LOC_Os10g33630 – Adaptin ear-binding coat-associated protein 2, putative, expressed, Oryza sativa

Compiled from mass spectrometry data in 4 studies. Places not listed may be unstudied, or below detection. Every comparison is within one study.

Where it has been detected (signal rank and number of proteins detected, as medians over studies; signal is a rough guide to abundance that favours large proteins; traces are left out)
- leaf (Oryza sativa with Magnaporthe oryzae); rank 860 of 2300 (1 study)
- shoot; rank 2000 of 4300 (1 study)
- shoot (Oryza sativa with Rhizoctonia solani); rank 2300 of 4300 (1 study)
- leaf; rank 2800 of 6200 (3 studies, 950 to 5000)